AMP-Activated protein Kinase Gamma subunit (aakg-1) in Caenorhabditis elegans

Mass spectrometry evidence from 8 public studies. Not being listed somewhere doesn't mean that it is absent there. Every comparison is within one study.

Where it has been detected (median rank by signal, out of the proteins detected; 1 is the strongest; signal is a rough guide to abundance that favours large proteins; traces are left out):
* young adult | rank 2100 of 5200 (2 studies, 1300 to 2800)
* whole organism | rank 2500 of 5200 (2 studies, 1800 to 3100)
* whole animal | rank 3700 of 6000 (1 study)

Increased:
* day 6 vs day 0, wild type — insoluble protein aggregates from Caenorhabditis elegans — 1.7x (n=3)
* day 15 vs day 1 of adulthood, wild type — whole adult C. elegans worms — 2.3x (n=4)

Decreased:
* vhl-1(ok161) mutant vs wild type — young adult Caenorhabditis elegans worms — 5.4x (n=3)

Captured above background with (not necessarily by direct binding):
* DAF-16::TurboID pull-down vs control line pull-down, wild-type background — streptavidin pull-downs of biotinylated proteins from whole Caenorhabditis elegans animals — quantified only in DAF-16 wild type (n=3)